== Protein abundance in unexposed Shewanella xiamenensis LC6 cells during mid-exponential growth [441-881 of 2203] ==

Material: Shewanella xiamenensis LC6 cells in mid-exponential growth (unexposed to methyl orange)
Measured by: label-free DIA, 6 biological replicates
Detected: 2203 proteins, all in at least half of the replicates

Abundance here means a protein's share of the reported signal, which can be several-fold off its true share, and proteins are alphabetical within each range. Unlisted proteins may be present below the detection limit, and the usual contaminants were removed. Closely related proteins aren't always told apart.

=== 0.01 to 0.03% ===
aceA
ackA
acs
add
aIM24
apbE
argH
argR
aroB
aroG
arsR
atcC
atcJ
bamB
betA
bioB
birA
bolA
btuB
btuE
cheA
cheY
cmk
cmoA
cmr4
cmr5
coaBC
copG
corA
cpdA
crp
cspC
csrA
cusA
cusB
cyoA
cysD
cysS
cytC553
degQ
dksA
dnaB
dpp11
dps
ecxA
eda
fabR
fabZ
fadD
fadE
fadR
fbp
fkpA
flhF
fliH
fliN
fliS
folA
folD
ftnA
ftsY
gabT
galK
galM
gapA
gBBH
gGDEF
glmM
glmS
glnB
glnS
gloB
gmhA
gmk
grxC
grxD
gshA
gshB
gspF
gspG
gspL
guaA
hDOD
hemA
hflC
hIS2
hisB
hisD
hisG
hisS
hldE
hpt
hrpA
hrpB
hscA
hsdR
hutC
hutI
iaaA
iap
ilvC
impA
iscA
ispA
kdnA
kdsA
lepA
lolD
lptA
lpxA
lpxB
lysA
manB
mauG
mdoB
menB
metC
metG
miaA
mlaF
mltE
mltG
mMP0363
moaE
mog
mopI
mpaA
mpfA
mraZ
mrcA
mreC
msbA
msrP
mtnC
mtnN
mtrA
mtrB
murD
murI
nadE
nagA
nagB
nagC
nlpI
nrdA
nrdB
nrdD
nuoI
opgG2
paaI
pal
panB
panC
parB
parM
patZN
pdhR
pepE
petA
pgaB
phhA
phnA
phoA
phoH
PLJEAF_00050
PLJEAF_00066
PLJEAF_00168
PLJEAF_00328
PLJEAF_00340
PLJEAF_00418
PLJEAF_00475
PLJEAF_00498
PLJEAF_00501
PLJEAF_00644
PLJEAF_00843
PLJEAF_00907
PLJEAF_00914
PLJEAF_00919
PLJEAF_01078
PLJEAF_01301
PLJEAF_01403
PLJEAF_01405
PLJEAF_01406
PLJEAF_01429
PLJEAF_01459
PLJEAF_01502
PLJEAF_01508
PLJEAF_01514
PLJEAF_01601
PLJEAF_01612
PLJEAF_01717
PLJEAF_01754
PLJEAF_01842
PLJEAF_01867
PLJEAF_02033
PLJEAF_02063
PLJEAF_02117
PLJEAF_02235
PLJEAF_02400
PLJEAF_02504
PLJEAF_02811
PLJEAF_02843
PLJEAF_02856
PLJEAF_02857
PLJEAF_02866
PLJEAF_03052
PLJEAF_03055
PLJEAF_03064
PLJEAF_03156
PLJEAF_03199
PLJEAF_03239
PLJEAF_03531
PLJEAF_03559
PLJEAF_03560
PLJEAF_03647
PLJEAF_03703
PLJEAF_03740
PLJEAF_03952
PLJEAF_04071
PLJEAF_04093
PLJEAF_04181
PLJEAF_04231
PLJEAF_04412
PLJEAF_04434
PLJEAF_04478
PLJEAF_04591
PLJEAF_05076
PLJEAF_05087
PLJEAF_05119
PLJEAF_05172
plsB
pmbA
polA
ppc
ppiB
ppsR
pqqL
preP
prfA
prmB
proC
pspA
pspE
pssA
pta
pucG
punR
purD
purH
purK
purM
purR
puuA
pyrC
pyrF
qor
rapZ
rbsK
relA
rfbB
ribBA
rihA
rimO
rlmB
rlmD
rlmE
rlmN
rmuC
rnm
roxA
rpiA
rplL
rpmE
rpmF
rpoE
rpoZ
rseB
rsgA
rsmC
rsmH
sbcB
sdaA
slmA
smc
spoT
ssb
sspA
suhB
tar
tdh
thyA
tilS
tldD
tnp
tolA
tonB
topA
trmA
trmL
truB
truD
trxC
tsaB
tsaC
tsaD
tyrR
ubiB
ubiK
ugpQ
uvrD
valS
yafK
yajD
ybbA
ybbP
yceD
yciH
yebR
yegQ
ygfZ
yggE
yibH
yicC
yihI
yjgA
ykoF
ylqF
yqjQ

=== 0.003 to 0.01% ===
alr
apbC
aroE
ccmF
ccmG
cheW
cheZ
clpP
corC
creA
cvfB
cyoB
cysB
cysJ
dadA
dapA
dedD
dolP
elbB
epd
erpA
feoA
folP
frmA
gabD
gloA
gspE
hemF
hepT
hflX
hyaB
hypD
hypE
ispC
kdsB
mak
marR
megL
menD
metH
mpl
mutH
nadA
nIF3
nrfF
ompA
ompR
panP
parE
pckA
pdxB
pGRP
pilO
PLJEAF_00120
PLJEAF_00123
PLJEAF_00144
PLJEAF_00476
PLJEAF_00588
PLJEAF_00693
PLJEAF_00739
PLJEAF_00888
PLJEAF_00890
PLJEAF_01418
PLJEAF_01456
PLJEAF_01497
PLJEAF_01688
PLJEAF_01743
PLJEAF_01804
PLJEAF_02247
PLJEAF_02300
PLJEAF_02397
PLJEAF_02610
PLJEAF_03259
PLJEAF_03681
PLJEAF_03781
PLJEAF_04593
PLJEAF_04595
PLJEAF_05073
PLJEAF_05101
prlC
proA
purC
putP
rdgB
rimI
rimK
rimP
rluD
rnd
rng
rpoN
sapA
selD
serA
sfcA
slyA
spoVID
tcdA
thrA
tmk
tpx
trhO
ubiD
udk
uppS
yacG
yajC
yajQ
ydcF
yejM
ygiQ
yqdH
zwf